Title: Interferon induced protein 44 (IFI44) in Sus scrofa

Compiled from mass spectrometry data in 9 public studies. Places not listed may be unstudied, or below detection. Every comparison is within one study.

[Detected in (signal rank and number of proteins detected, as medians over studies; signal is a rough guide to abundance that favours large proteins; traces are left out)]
- peripheral blood mononuclear cells	rank 1000 of 2800 (1 study)
- jejunum (Sus scrofa domesticus with Porcine epidemic diarrhea virus)	rank 740 of 1300 (1 study)
- jejunum	rank 870 of 1300 (1 study)
- lung	rank 2000 of 6100 (1 study)
- pancreas	rank 2200 of 6900 (1 study)
- stomach fundus	rank 1500 of 2400 (1 study)
- proximal colon	rank 1900 of 3500 (1 study)
- lung	rank 2900 of 4600 (1 study)
- right atrium	rank 3500 of 5200 (1 study)

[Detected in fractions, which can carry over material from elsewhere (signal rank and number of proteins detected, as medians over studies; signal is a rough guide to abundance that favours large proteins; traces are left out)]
- liver, microsomes	rank 200 of 1600 (1 study)

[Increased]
- born to hyperglycemic mothers vs born to normoglycemic mothers — liver of 3-day-old wild-type piglets — 3.6× (n=9)